# Anionic metabolites in human serum from SARS-CoV-2 RT-PCR-negative patients (ion chromatography MS)

Serum left over from routine tests was collected from hospital patients in Japan who were tested for SARS-CoV-2 by RT-PCR during 2020 and tested negative. These people served as non-infected controls in a study looking for early serum markers of later COVID-19 severity. Ion chromatography coupled to high-resolution mass spectrometry was used, which favours charged, water-soluble metabolites such as organic acids, sugar phosphates and small peptides.

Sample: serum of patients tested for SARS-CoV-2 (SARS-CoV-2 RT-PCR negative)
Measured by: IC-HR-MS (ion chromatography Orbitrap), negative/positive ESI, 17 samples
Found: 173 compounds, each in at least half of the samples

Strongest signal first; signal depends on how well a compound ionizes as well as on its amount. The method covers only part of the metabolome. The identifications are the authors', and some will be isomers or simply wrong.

| rank | metabolite | found in |
| --- | --- | --- |
| 1 | Lactic acid | 17/17 |
| 2 | Uric acid | 17/17 |
| 3 | Citric acid | 17/17 |
| 4 | Taurine | 17/17 |
| 5 | Glucose | 13/17 |
| 6 | Pyroglutamic acid | 17/17 |
| 7 | Glutamic acid | 17/17 |
| 8 | Phosphate | 17/17 |
| 9 | Cystine | 17/17 |
| 10 | 3-Methyl-2-oxovaleric acid | 17/17 |
| 11 | 2-Hydroxy-3-methylbutyric acid | 17/17 |
| 12 | Succinic acid | 17/17 |
| 13 | Adipic acid | 17/17 |
| 14 | 4-Methyl-2-oxopentanoic acid | 17/17 |
| 15 | 2-Furoic acid | 17/17 |
| 16 | Glucuronic acid | 17/17 |
| 17 | gamma-Glutamylglutamine | 17/17 |
| 18 | Isocitric acid | 17/17 |
| 19 | 4-Hydroxybenzoic acid | 17/17 |
| 20 | Malic acid | 17/17 |
| 21 | 2-Oxoglutaric acid | 17/17 |
| 22 | Pyruvic acid | 17/17 |
| 23 | Glycerol 3-phosphate | 17/17 |
| 24 | Glycerol 2-phosphate | 17/17 |
| 25 | Erythrose | 17/17 |
| 26 | gamma-Glutamylglycine | 17/17 |
| 27 | Glyceric acid | 15/17 |
| 28 | 4-Hydroxyphenyllactic acid | 17/17 |
| 29 | Acetylglycine | 16/17 |
| 30 | Allantoin | 17/17 |
| 31 | gamma-Glutamylserine | 17/17 |
| 32 | Homovanillic acid | 17/17 |
| 33 | 2-Hydroxyglutaric acid | 17/17 |
| 34 | Glucaric acid | 17/17 |
| 35 | 3-Hydroxyisovaleric acid | 17/17 |
| 36 | Leucinic acid | 17/17 |
| 37 | 2-Methyl-3-hydroxybutyric acid | 17/17 |
| 38 | Benzoic acid | 17/17 |
| 39 | 2-Hydroxyisovaleric acid | 17/17 |
| 40 | S-Sulfocysteine | 17/17 |
| 41 | gamma-Glutamylthreonine | 17/17 |
| 42 | Caproic acid | 17/17 |
| 43 | 3-Hydroxyisobutyric acid | 14/17 |
| 44 | N-Acetylaspartic acid | 17/17 |
| 45 | Indole-3-acetic acid | 17/17 |
| 46 | Azelaic acid | 17/17 |
| 47 | Glutaric acid | 17/17 |
| 48 | 3-Hydroxybutyric acid | 11/17 |
| 49 | gamma-Glutamylvaline | 17/17 |
| 50 | Gly-Gly | 17/17 |
| 51 | cis-Aconitic acid | 17/17 |
| 52 | 2-Hydroxyphenylacetic acid | 17/17 |
| 53 | gamma-Glutamylglutamic acid | 17/17 |
| 54 | 3-Dehydroquinic acid | 17/17 |
| 55 | Enanthic acid | 17/17 |
| 56 | Butyric acid | 17/17 |
| 57 | gamma-Glutamylleucine | 17/17 |
| 58 | 3-Hydroxy-3-methylglutaric acid | 17/17 |
| 59 | Quinolinic acid | 17/17 |
| 60 | Glutaconic acid | 17/17 |
| 61 | 5-Keto-gluconic acid | 17/17 |
| 62 | gamma-Glutamylphenylalanine | 17/17 |
| 63 | gamma-Glutamylarginine | 17/17 |
| 64 | N-Acetylglutamic acid | 17/17 |
| 65 | gamma-Glutamyllysine | 17/17 |
| 66 | Ascorbic acid 2-sulfate | 17/17 |
| 67 | Methionine sulfoxide | 17/17 |
| 68 | Thiosulfate | 17/17 |
| 69 | N-Acetylneuraminic acid | 17/17 |
| 70 | Itaconic acid | 17/17 |
| 71 | gamma-Glutamylcitrulline | 17/17 |
| 72 | gamma-Glutamylhistidine | 17/17 |
| 73 | Nicotinic acid | 17/17 |
| 74 | N-Formylmethionine | 17/17 |
| 75 | Fumaric acid | 17/17 |
| 76 | 2-Oxobutyric acid | 13/17 |
| 77 | gamma-Glutamyltyrosine | 17/17 |
| 78 | Ascorbic acid | 16/17 |
| 79 | Citraconic acid | 17/17 |
| 80 | 2-Methylcitric acid | 17/17 |
| 81 | 2-C-Methyl-D-erythritol 4-phosphate | 17/17 |
| 82 | Maltitol or Lactitol | 17/17 |
| 83 | Tartaric acid | 17/17 |
| 84 | N-Methylarginine | 17/17 |
| 85 | 4-Hydroxyphenylacetic acid | 17/17 |
| 86 | Sebacic acid | 17/17 |
| 87 | Glucosamine 1-phosphate | 17/17 |
| 88 | 3-Hydroxyphenylacetic acid | 17/17 |
| 89 | Tyrosol | 17/17 |
| 90 | Glucosamine | 17/17 |
| 91 | trans-Aconitic acid | 17/17 |
| 92 | gamma-Glutamyl-2-aminobutyric acid | 17/17 |
| 93 | gamma-Glutamyltaurine | 17/17 |
| 94 | Urocanic acid | 17/17 |
| 95 | Ergothioneine | 17/17 |
| 96 | 3-Methylhistidine | 17/17 |
| 97 | Cysteinesulfinic acid | 17/17 |
| 98 | gamma-Glutamylcysteine | 17/17 |
| 99 | Cysteic acid | 17/17 |
| 100 | Hypotaurine | 17/17 |
| 101 | Pyrophosphate | 17/17 |
| 102 | 2-Succinylcysteine | 17/17 |
| 103 | Orotic acid | 17/17 |
| 104 | Glu-Asp | 17/17 |
| 105 | Phenylpyruvic acid | 17/17 |
| 106 | Fructose 6-phosphate | 17/17 |
| 107 | Ophthalmic acid | 17/17 |
| 108 | Deoxyuridine | 17/17 |
| 109 | O-Succinylhomoserine | 17/17 |
| 110 | gamma-Glutamylmethionine | 17/17 |
| 111 | Levulinic acid | 17/17 |
| 112 | gamma-Glutamylalanine | 17/17 |
| 113 | Phosphoenolpyruvic acid | 17/17 |
| 114 | 2-Methylhippuric acid | 17/17 |
| 115 | 2-Hydroxyhippuric acid | 10/17 |
| 116 | Dihydrouracil | 17/17 |
| 117 | Mevalonic acid | 17/17 |
| 118 | Glyceraldehyde 3-phosphate | 12/17 |
| 119 | Xanthine | 17/17 |
| 120 | N-Acetylaspartylglutamic acid | 17/17 |
| 121 | Homocysteic acid | 17/17 |
| 122 | Aspartic acid | 17/17 |
| 123 | gamma-Glutamylhomocysteine | 17/17 |
| 124 | 4-Hydroxyproline | 17/17 |
| 125 | gamma-Glutamyltryptophan | 17/17 |
| 126 | dGMP | 17/17 |
| 127 | Glutathione | 17/17 |
| 128 | Galactose 1-phosphate | 17/17 |
| 129 | Thiotaurine | 17/17 |
| 130 | ADP | 17/17 |
| 131 | dGDP | 17/17 |
| 132 | Homocystine | 17/17 |
| 133 | Gentisic acid | 15/17 |
| 134 | 4-Hydroxyphenylpyruvic acid | 16/17 |
| 135 | 3-Phosphoglyceric acid or 2-Phosphoglyceric acid | 14/17 |
| 136 | Mandelic acid | 11/17 |
| 137 | 2-Methylbenzoic acid | 17/17 |
| 138 | Acetoacetic acid | 12/17 |
| 139 | Glucose 1-phosphate | 17/17 |
| 140 | Glyceraldehyde 3-phosphate or Dihydroxyacetone phosphate | 14/17 |
| 141 | Pentose phosphate | 15/17 |
| 142 | Asp-Asp-Gly | 17/17 |
| 143 | 1-Methyluracil | 17/17 |
| 144 | Phosphoserine | 17/17 |
| 145 | N-Acetylglucosamine 1-phosphate | 14/17 |
| 146 | Gly-Leu | 17/17 |
| 147 | 2,3-Dihydroxybenzoic acid | 17/17 |
| 148 | Ferulic acid | 11/17 |
| 149 | Ala-Ala | 17/17 |
| 150 | 2-Isopropylmalic acid | 12/17 |
| 151 | Picolinic acid | 17/17 |
| 152 | 3-Methylthiopropionic acid | 17/17 |
| 153 | Crotonic acid | 9/17 |
| 154 | Leu-Leu-Tyr | 17/17 |
| 155 | gamma-Alanyl-lysine | 17/17 |
| 156 | Lanthionine | 16/17 |
| 157 | Dihydroorotic acid | 15/17 |
| 158 | Pyridoxal 5'-phosphate | 16/17 |
| 159 | 3-Methyladipic acid | 11/17 |
| 160 | 2-Deoxyribose 5-phosphate | 14/17 |
| 161 | Phosphoethanolamine | 17/17 |
| 162 | N-Acetylmannosamine | 17/17 |
| 163 | Cyclic FMN | 16/17 |
| 164 | 2-Phosphoglycolic acid | 13/17 |
| 165 | N-Carbamoylaspartic acid | 14/17 |
| 166 | gamma-Glutamylhomocysteinylglycine | 15/17 |
| 167 | Cysteinylglycine | 15/17 |
| 168 | Asp-Asp-Ser | 13/17 |
| 169 | 4'-Phosphopantothenic acid | 9/17 |
| 170 | 4-Phosphoerythronic acid | 14/17 |
| 171 | Fructose 1,6-bisphosphate | 10/17 |
| 172 | 3,4-Dihydroxymandelic acid | 10/17 |
| 173 | CDP-choline | 13/17 |

Lactic, uric and citric acids lead the list, as expected for serum, and many gamma-glutamyl dipeptides are detected; these arise when gamma-glutamyl transferase breaks down glutathione. Intensities also depend on how well each compound ionizes, which is why glucose ranks lower than its known plasma concentration would suggest.